Title: Arabidopsis thaliana ABC transporter B family member 21 (ABCB21) [Q9M1Q9]

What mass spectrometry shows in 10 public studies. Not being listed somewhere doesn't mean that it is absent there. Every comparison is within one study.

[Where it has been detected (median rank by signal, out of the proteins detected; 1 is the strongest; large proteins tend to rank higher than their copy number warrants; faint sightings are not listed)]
• root: #2700 of 6200 (2 studies, 2600 to 2800)
• seedling: #2600 of 5200 (2 studies, 2500 to 2600)
• whole plant: #4800 of 7400 (2 studies, 2800 to 6800)

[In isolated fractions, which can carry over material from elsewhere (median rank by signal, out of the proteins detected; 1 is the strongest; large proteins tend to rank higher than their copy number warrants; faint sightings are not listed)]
• root, plasma membrane: #1400 of 4800 (1 study)

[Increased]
• Arabidopsis thaliana Col-0 plants | nitrogen starvation vs control with nitrogen | 1.9x (n=4)

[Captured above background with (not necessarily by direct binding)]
• anti-GFP pull-downs from rosettes of 5-week-old Arabidopsis thaliana Col-0 plants | FER-GFP pull-down vs Lti6b-GFP pull-down, both Silwet mock treated | 2.1x (n=4)
• click-enriched newly synthesized proteins from Arabidopsis thaliana seedlings | AHA-labelled click enrichment vs no-AHA control | quantified only in AHA unstressed (n=4)